Title: SMC-Scp complex subunit ScpB (PA3197), Pseudomonas aeruginosa

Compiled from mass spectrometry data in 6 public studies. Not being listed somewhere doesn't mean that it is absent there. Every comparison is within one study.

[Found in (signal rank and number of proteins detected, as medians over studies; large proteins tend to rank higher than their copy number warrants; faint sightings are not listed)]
cultured cells (Pseudomonas aeruginosa with Pseudomonas phage WCHPA-P1); no. 2200 of 3400 (1 study)
cultured cells (Pseudomonas aeruginosa with Pseudomonas phage phiKZ); no. 2300 of 3300 (1 study)
cultured cells; no. 2400 of 3800 (4 studies, 2100 to 2600)

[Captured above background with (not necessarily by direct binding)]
heme probe IW28 vs DMSO [probe-labelled, biotin-enriched proteins from Pseudomonas aeruginosa PAO1 cells]: 2.4-fold (n=4)